**PE O-37:5**

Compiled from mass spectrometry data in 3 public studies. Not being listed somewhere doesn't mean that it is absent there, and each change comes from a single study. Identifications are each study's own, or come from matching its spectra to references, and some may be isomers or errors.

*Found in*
epididymal adipose tissue (Mus musculus); 1 study
cerebral cortex (Mus musculus); 1 study
liver (Mus musculus); 1 study
skeletal muscle (Mus musculus); 1 study
kidney (Rattus norvegicus); 1 study
lung (Rattus norvegicus); 1 study